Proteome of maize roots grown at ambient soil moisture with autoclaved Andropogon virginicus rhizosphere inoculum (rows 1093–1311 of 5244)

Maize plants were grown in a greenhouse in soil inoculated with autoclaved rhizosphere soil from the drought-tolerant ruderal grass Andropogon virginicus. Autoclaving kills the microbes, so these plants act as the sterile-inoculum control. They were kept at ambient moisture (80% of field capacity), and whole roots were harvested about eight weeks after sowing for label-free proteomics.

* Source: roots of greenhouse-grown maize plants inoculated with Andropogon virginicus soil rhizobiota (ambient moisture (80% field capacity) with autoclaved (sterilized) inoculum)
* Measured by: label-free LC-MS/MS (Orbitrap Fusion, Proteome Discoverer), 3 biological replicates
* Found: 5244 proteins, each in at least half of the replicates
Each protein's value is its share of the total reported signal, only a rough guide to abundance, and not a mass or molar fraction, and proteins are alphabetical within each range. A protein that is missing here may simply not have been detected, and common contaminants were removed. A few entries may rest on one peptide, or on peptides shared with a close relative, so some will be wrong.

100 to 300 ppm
* 3AT2 (submitted name: Coumaroyl-CoA:anthocyanidin 3-O-glucoside-6''-O-coumaroyltransferase 2) [A0A3L6FZL9]
* A0A1D6J5G8 (Eukaryotic translation initiation factor 3 subunit H)
* A0A1X7YE51 (submitted name: Uncharacterized protein)
* A0A317Y888 (NAD(P)-bd_dom domain-containing protein)
* A0A317YFY5 (submitted name: NADH dehydrogenase [ubiquinone] 1 alpha subcomplex subunit 13-B)
* A0A317YG73 (submitted name: Thioredoxin H2-2)
* A0A317YIS8 (Peroxidase)
* A0A3L6DQT6 (submitted name: Acyl transferase 9)
* A0A3L6EFS1 (submitted name: Far upstream element-binding protein 1)
* A0A3L6EH76 (Tubulin beta chain)
* A0A3L6F475 (NADH-u_ox-rdase domain-containing protein)
* A0A3L6FBJ2 (Ubiquitin-fold modifier 1)
* A0A3L6FHX5 (submitted name: ABC transporter F family member 1)
* A0A3L6FJ10 (submitted name: Mitogen-activated protein kinase kinase 1)
* A0A3L6G308 (Histone H2A)
* AIR12_1 (submitted name: Auxin-induced in root cultures protein 12) [A0A317Y5X7]
* AKHSDH1 (Bifunctional aspartokinase/homoserine dehydrogenase 1, chloroplastic) [P49079]
* ALA2_3 (submitted name: Alanine aminotransferase 2) [A0A317YIT9]
* ALY1_1 (submitted name: THO complex subunit 4A) [A0A3L6D7Y5]
* aox1 (Ubiquinol oxidase) [Q8GT27]
* ARC6 (Eukaryotic translation initiation factor 3 subunit J) [A0A3L6F0H0]
* At1g78280 (submitted name: F-box protein) [A0A317Y4J5]
* At2g27730 (Uncharacterized protein) [A0A3L6DQF2]
* At2g31810_0 (Acetohydroxy-acid synthase small subunit) [A0A3L6FQ27]
* At3g18410_1 (submitted name: NADH dehydrogenase [ubiquinone] 1 beta subcomplex subunit 10-B) [A0A3L6EPJ5]
* At5g58300_4 (submitted name: Putative inactive receptor kinase) [A0A3L6FCS1]
* AXR1_2 (NEDD8-activating enzyme E1 regulatory subunit) [A0A317YL29]
* B6SNR5 (V-type proton ATPase subunit F)
* B6SP93 (submitted name: Histone H1)
* B6STH5 (Phosphoglycerate kinase)
* B6SU31 (Glutathione peroxidase)
* B6T0A4 (4-hydroxy-4-methyl-2-oxoglutarate aldolase)
* B6T267 (Ribosomal protein L15)
* B6T4Q3 (submitted name: Plasminogen activator inhibitor 1 RNA-binding protein)
* B6T573 (Single-stranded DNA binding protein Ssb-like OB fold domain-containing protein)
* B6T8M6 (submitted name: Mitochondrial 2-oxoglutarate/malate carrier protein)
* B6TAZ5 (submitted name: Suppressor of G2 allele of SKP1)
* B6TJ57 (submitted name: Agmatine deiminase)
* B6TK43 (Pyruvate kinase)
* B6TPI6 (Aldehyde dehydrogenase)
* B6TS72 (submitted name: U2 small nuclear ribonucleoprotein A)
* B6TSH8 (submitted name: Chemocyanin)
* B6TXU0 (Patatin)
* B6U0T2 (GRAM domain-containing protein)
* B6U1Y8 (Alpha-L-fucosidase)
* B6U8S9 (Protein-methionine-S-oxide reductase)
* B6UAB8 (submitted name: Lipid binding protein)
* B6UAZ4 (submitted name: Gibberellin receptor GID1L2)
* B6UE31 (Cytochrome b-c1 complex subunit 7)
* B7ZZJ0 (3-oxoacyl-[acyl-carrier-protein] synthase)
* BAG7_0 (submitted name: BAG family molecular chaperone regulator 7) [A0A3L6ETT0]
* BIG2 (submitted name: Brefeldin A-inhibited guanine nucleotide-exchange protein 2) [A0A317YG11]
* BMY1_0 (Beta-amylase) [A0A3L6DZ88]
* BSP_1 (submitted name: Basic secretory protease) [A0A317Y6Z6]
* C0P9R6 (CN hydrolase domain-containing protein)
* C0PA71 (MBD domain-containing protein)
* CEBIP_0 (submitted name: Chitin elicitor-binding protein) [A0A317Y708]
* chiA (Chitinase) [B8QUZ0]
* Chib3H-h (submitted name: Xylanase inhibitor protein 2) [A0A3L6F5Y5]
* CYP18-1_3 (Peptidylprolyl isomerase) [A0A3L6DCS6]
* DIR11 (Dirigent protein) [A0A317Y209]
* EDA2_1 (submitted name: Putative serine protease EDA2) [A0A3L6EY30]
* FLA6_1 (submitted name: Fasciclin-like arabinogalactan protein 6) [A0A3L6EA10]
* glucA (submitted name: Beta-1,3-glucanase) [E1AFV5]
* grpE_4 (GrpE protein homolog) [A0A3L6F5B1]
* HIR1 (submitted name: Hypersensitive-induced response protein) [Q9M584]
* HOP_1 (submitted name: Hsp70-Hsp90 organizing protein) [A0A3L6FTX8]
* HSP18.6_2 (submitted name: 18 class III heat shock protein) [A0A3L6EIF0]
* HSP7M_0 (submitted name: Heat shock protein, mitochondrial) [A0A3L6G038]
* KLCR1_0 (submitted name: Protein KINESIN LIGHT CHAIN-RELATED 1) [A0A3L6EKX0]
* LACS8_0 (submitted name: Long chain acyl-CoA synthetase 8) [A0A3L6G3R8]
* LOC100191479 (Transmembrane 9 superfamily member) [B4F8Y4]
* LOC100191764 (Alpha-galactosidase) [B4FA27]
* LOC100191824 (submitted name: Cupredoxin superfamily protein) [B4FAB0]
* LOC100192580 (Eukaryotic translation initiation factor 3 subunit G) [B4FBV8]
* LOC100192586 (submitted name: Mannitol dehydrogenase) [B4FBW5]
* LOC100192890 (Transaldolase) [B4FD03]
* LOC100193115 (submitted name: L-ornithine N5-acetyltransferase NATA1) [B6SUK9]
* LOC100193174 (submitted name: 10 kDa chaperonin) [B4FE30]
* LOC100193258 (60S ribosomal protein L27) [B4FEE3]
* LOC100193340 (Pyrophosphate--fructose 6-phosphate 1-phosphotransferase subunit alpha) [A0A096S0J0]
* LOC100193370 (SHSP domain-containing protein) [B4FES7]
* LOC100193419 (submitted name: Vesicle-associated membrane protein 711) [B6U726]
* LOC100193450 (submitted name: Soluble epoxide hydrolase) [K7TN03]
* LOC100193655 (WD_REPEATS_REGION domain-containing protein) [B4FFU2]
* LOC100193733 (Peroxidase) [B4FG39]
* LOC100193869 (submitted name: Eukaryotic translation initiation factor 2 alpha subunit) [B4FGK8]
* LOC100194152 (Uncharacterized protein YwbO) [A0A3L6EKL3]
* LOC100217027 (submitted name: Argonaute105) [A0A1D6MQQ3]
* LOC100217223 (submitted name: Diaminopimelate decarboxylase) [B6T9Q7]
* LOC100272368 (submitted name: Heat shock protein 90-2) [A0A1D6I6T8]
* LOC100272519 (Dihydrolipoamide acetyltransferase component of pyruvate dehydrogenase complex) [A0A1D6KPB2]
* LOC100272648 (submitted name: Putative translation elongation factor family protein) [K7VQ65]
* LOC100273208 (submitted name: MBF1 transcription factor) [B4FI06]
* LOC100274069 (submitted name: Transcription factor Pur-alpha 1) [B4FYX0]
* LOC100274316 (submitted name: IAA-amino acid hydrolase ILR1-like 4) [B4F861]
* LOC100275036 (AMP deaminase) [A0A1D6IP65]
* LOC100276029 (submitted name: Succinate dehydrogenase10) [B6T3B4]
* LOC100276044 (Uncharacterized conserved protein UCP022280) [B4FUW7]
* LOC100279212 (Histidine--tRNA ligase) [A0A1D6LIU0]
* LOC100279293 (submitted name: Putative glucan 13-alpha-glucosidase) [K7VP34]
* LOC100281241 (V-type proton ATPase subunit C) [B4FMY6]
* LOC100281287 (submitted name: Phosphoglycerate mutase-like protein) [B6SU17]
* LOC100281350 (submitted name: LOL3) [B6SUK0]
* LOC100281396 (submitted name: Putative DUF1421 domain family protein) [K7VAN4]
* LOC100281708 (submitted name: Cystathionine beta-lyase chloroplastic) [B4FU01]
* LOC100281977 (Tubulin-specific chaperone A) [B4FNZ2]
* LOC100282130 (submitted name: Hydrolase, carbon-nitrogen family) [B6TKZ3]
* LOC100282282 (submitted name: Ran-binding protein 1) [B6T5R1]
* LOC100282288 (submitted name: Nuclear transport factor 2 (NTF2) family protein with RNA binding (RRM-RBD-RNP motifs) domain) [A0A1D6IIC3]
* LOC100282392 (submitted name: GroES-like zinc-binding alcohol dehydrogenase family protein) [A0A1D6LDQ8]
* LOC100282430 (Ribosomal protein L19) [B4FL64]
* LOC100282500 (submitted name: Leucoanthocyanidin reductase) [K7TNW2]
* LOC100282551 (submitted name: UDP-N-acetylglucosamine diphosphorylase 2) [B4FRH7]
* LOC100282762 (Ubiquitin receptor RAD23) [B6TB61]
* LOC100282838 (submitted name: ERBB-3 BINDING PROTEIN 1) [B6TBW4]
* LOC100282946 (40S ribosomal protein S30) [B6SLI1]
* LOC100282986 (submitted name: Multiple organellar RNA editing factor 8 chloroplastic/mitochondrial) [K7WGQ3]
* LOC100283145 (submitted name: Glycine-rich RNA-binding protein RZ1A) [C4JAE0]
* LOC100283567 (submitted name: UBP1-associated protein 2A) [A0A096S6K6]
* LOC100283631 (submitted name: Syntaxin-72) [A0A1D6MBX4]
* LOC100284276 (ATP-dependent Clp protease proteolytic subunit) [B6TRZ5]
* LOC100284826 (Succinate--CoA ligase) [B4FRH5]
* LOC100284846 (Epimerase domain-containing protein) [C0PLV4]
* LOC100285088 (submitted name: RHM1) [B6U0P4]
* LOC100285194 (submitted name: Ras-related protein RABA4a) [B4G242]
* LOC100285721 (NADH dehydrogenase [ubiquinone] 1 alpha subcomplex subunit 12) [C4J240]
* LOC100286149 (submitted name: Calcium-dependent protein kinase, isoform 2) [B6UF43]
* LOC100286375 (submitted name: Ribosomal protein S10) [J7LC26]
* LOC100382094 (SHSP domain-containing protein) [C0P4A5]
* LOC100382096 (submitted name: ABC transporter F family member 4) [A0A1D6F948]
* LOC100383507 (submitted name: Formation of crista junctions protein 1) [C0PGL4]
* LOC100422791 (Nascent polypeptide-associated complex subunit beta) [B6SVI7]
* LOC100501719 (Dihydrolipoyl dehydrogenase) [K7US39]
* LOC100502498 (submitted name: H/ACA ribonucleoprotein complex subunit 4) [C4JC17]
* LOC103627244 (PMEI domain-containing protein) [A0A1D6HA45]
* LOC103633129 (submitted name: Octicosapeptide/Phox/Bem1p (PB1) domain-containing protein / tetratricopeptide repeat (TPR)-containing protein) [A0A1D6IAN8]
* LOC103652771 (Dirigent protein) [K7UPI1]
* LOC103654203 (submitted name: Putative subtilase family protein) [K7U9N2]
* LOC103654949 (submitted name: 22.0 kDa heat shock protein) [K7UST5]
* LOC109943508 (submitted name: Cytochrome b5) [B6UG51]
* LOC541976 (submitted name: RNA recognition water-stress protein1) [A0A096Q2M8]
* LOC541986 (Glutathione reductase) [A0A1D6JPH3]
* LOC542285 (submitted name: 14-3-3-like protein) [B4FRG1]
* NACA_1 (submitted name: Nascent polypeptide-associated complex subunit alpha-like protein) [A0A3L6DI80]
* nfa103 (submitted name: NAP1-related protein 2) [Q94F79]
* Os01g0377700_3 (submitted name: NPL4-like protein) [A0A3L6DKQ0]
* Os03g0179900 (Lipoxygenase) [A0A317Y2G7]
* OsI_20303 (submitted name: Protein G1-like8) [A0A3L6EA89]
* OXP1 (submitted name: 5-oxoprolinase) [A0A317YJP5]
* PAL_0 (Phenylalanine ammonia-lyase) [A0A317YEB8]
* PBB2 (submitted name: Proteasome subunit beta type-7-B) [A0A3L6EEI5]
* PIP2-5 (Aquaporin PIP2-5) [Q9XF58]
* pKIWI502_1 (submitted name: Fruit protein pKIWI502) [A0A3L6ET76]
* RPL13AD_0 (submitted name: 60S ribosomal protein L13a-4) [A0A3L6ES94]
* RPL18A_1 (60S ribosomal protein L18a) [A0A3L6DX89]
* RPP1A (Large ribosomal subunit protein P1) [P52855]
* RPS3A_1 (40S ribosomal protein S3a) [A0A3L6DBP5]
* RZ1B_3 (submitted name: Glycine-rich RNA-binding protein RZ1B) [A0A3L6E2W6]
* SALR_1 (submitted name: Salutaridine reductase) [A0A3L6EIP7]
* simk1 (Mitogen-activated protein kinase) [Q6T6J8]
* SUT4 (submitted name: Sucrose transport protein) [Q6GUI0]
* TUBA3 (Tubulin alpha-3 chain) [P22275]
* VHA-a3_1 (V-type proton ATPase subunit a) [A0A3L6DES7]
* VPS35B_0 (submitted name: Vacuolar protein sorting-associated protein 35B) [A0A3L6ET95]
* ZEAMMB73_Zm00001d001788 (submitted name: K(+) efflux antiporter 2 chloroplastic) [A0A1D6DSV5]
* ZEAMMB73_Zm00001d002326 (submitted name: Adenosylmethionine aminotransferase1) [A0A1D6DZK5]
* ZEAMMB73_Zm00001d005090 (Clathrin heavy chain) [A0A1D6EJB0]
* ZEAMMB73_Zm00001d008619 (submitted name: Triose phosphate isomerase3) [K7UUB0]
* ZEAMMB73_Zm00001d008993 (submitted name: DUF4378 domain protein) [A0A1D6FH31]
* ZEAMMB73_Zm00001d009657 (submitted name: 60S acidic ribosomal protein P2-5) [A0A1D6FKZ4]
* ZEAMMB73_Zm00001d009749 (Eukaryotic translation initiation factor 5B) [A0A1D6FLK4]
* ZEAMMB73_Zm00001d009948 (submitted name: Heat shock 70 kDa protein 14) [A0A1D6FN98]
* ZEAMMB73_Zm00001d010614 (40S ribosomal protein S26) [A0A1D6FSC6]
* ZEAMMB73_Zm00001d011242 (submitted name: Porin1) [A0A1D6FYA4]
* ZEAMMB73_Zm00001d013066 (submitted name: Histone H1) [A0A1D6GFH6]
* ZEAMMB73_Zm00001d013329 (submitted name: Alba DNA/RNA-binding protein) [A0A1Q0ZFB6]
* ZEAMMB73_Zm00001d015450 (submitted name: SUN domain protein1) [B6THU8]
* ZEAMMB73_Zm00001d018724 (submitted name: Transducin family protein / WD-40 repeat family protein) [A0A1D6HRR8]
* ZEAMMB73_Zm00001d018936 (Ribose-5-phosphate isomerase) [A0A1D6HTG4]
* ZEAMMB73_Zm00001d019091 (submitted name: Vesicle-associated membrane protein 722) [A0A1D6HV32]
* ZEAMMB73_Zm00001d022546 (EF-hand domain-containing protein) [A0A1D6INZ6]
* ZEAMMB73_Zm00001d025195 (Carboxypeptidase) [K7TSQ4]
* ZEAMMB73_Zm00001d027344 (Major facilitator superfamily domain-containing protein 5) [A0A1D6JL79]
* ZEAMMB73_Zm00001d028207 (submitted name: ATP synthase subunit gamma mitochondrial) [A0A1D6JT14]
* ZEAMMB73_Zm00001d029036 (submitted name: Hydroxyacylglutathione hydrolase cytoplasmic) [B4FGF5]
* ZEAMMB73_Zm00001d032570 (submitted name: Soluble epoxide hydrolase) [A0A1D6KRT1]
* ZEAMMB73_Zm00001d037018 (submitted name: DUF538 family protein) [B4FMB1]
* ZEAMMB73_Zm00001d039169 (submitted name: Cell envelope integrity inner membrane protein TolA) [A0A1D6ME89]
* ZEAMMB73_Zm00001d039173 (submitted name: Hypersensitive induced reaction3) [A0A1D6ME99]
* ZEAMMB73_Zm00001d039701 (submitted name: Alpha/beta-Hydrolases superfamily protein) [A0A1D6MKN7]
* ZEAMMB73_Zm00001d042192 (submitted name: 2-oxoglutarate (2OG) and Fe(II)-dependent oxygenase superfamily protein) [A0A1D6N231]
* ZEAMMB73_Zm00001d042783 (DUF538 family protein) [A0A1D6N6Q1]
* ZEAMMB73_Zm00001d043059 (submitted name: Protein FATTY ACID EXPORT 3 chloroplastic) [A0A1D6N879]
* ZEAMMB73_Zm00001d043274 (submitted name: Insulin-degrading enzyme-like 1 peroxisomal) [A0A1D6N9W3]
* ZEAMMB73_Zm00001d044480 (submitted name: Vacuolar protein sorting-associated protein 32 homolog 1) [A0A1D6NMB1]
* ZEAMMB73_Zm00001d044815 (submitted name: Protein BOBBER 1) [A0A1D6NRK8]
* ZEAMMB73_Zm00001d045195 (AP-1 complex subunit gamma) [A0A1D6NUH1]
* ZEAMMB73_Zm00001d046190 (submitted name: RNA-binding (RRM/RBD/RNP motifs) family protein) [A0A1D6P149]
* ZEAMMB73_Zm00001d046456 (submitted name: 3-hydroxyisobutyryl-CoA hydrolase-like protein 3 mitochondrial) [A0A1D6P2U5]
* ZEAMMB73_Zm00001d046549 (submitted name: 110 kDa U5 small nuclear ribonucleoprotein component CLO) [A0A1D6P3B9]
* ZEAMMB73_Zm00001d046600 (Proteasome endopeptidase complex) [A0A1D6P3Z0]
* ZEAMMB73_Zm00001d047472 (submitted name: Nucleolar protein NOP56-like protein) [A0A1D6PA97]
* ZEAMMB73_Zm00001d048091 (ATP synthase subunit gamma) [K7WFV1]
* ZEAMMB73_Zm00001d048551 (submitted name: Cell number regulator 6) [A0A1D6PML5]
* ZEAMMB73_Zm00001d048628 (submitted name: ARM repeat superfamily protein) [A0A1D6PN48]
* ZEAMMB73_Zm00001d052282 (submitted name: Nuclear-pore anchor) [A0A1D6QEV1]
* ZEAMMB73_Zm00001d054078 (Uncharacterized conserved protein UCP022280) [K7UGQ0]
* Zm00014a_008869 (submitted name: Serine/threonine protein phosphatase 2A regulatory subunit B''alpha) [A0A317YES4]
* Zm00014a_018729 (submitted name: Proton pump-interactor BIP103) [A0A3L6FY47]
* Zm00014a_019198 (Myosin heavy chain-related) [A0A3L6F805]
* Zm00014a_022565 (submitted name: SKP1-like protein 1B) [A0A3L6F2U8]
* Zm00014a_032195 (Protein transport protein SEC23) [A0A3L6EW56]
* Zm00014a_033359 (N-acyl-L-amino-acid amidohydrolase) [A0A3L6EEL5]
* Zm00014a_034450 (RNase III domain-containing protein) [A0A3L6EQS4]
* Zm00014a_036037 (submitted name: Aquaporin PIP2-4) [A0A3L6F388]
* Zm00014a_036459 (submitted name: Protein TPLATE) [A0A3L6G390]
* Zm00014a_038127 (Alba domain-containing protein) [A0A3L6FX17]
* Zm00014a_041931 (Translocon-associated protein subunit beta) [A0A317YHJ8]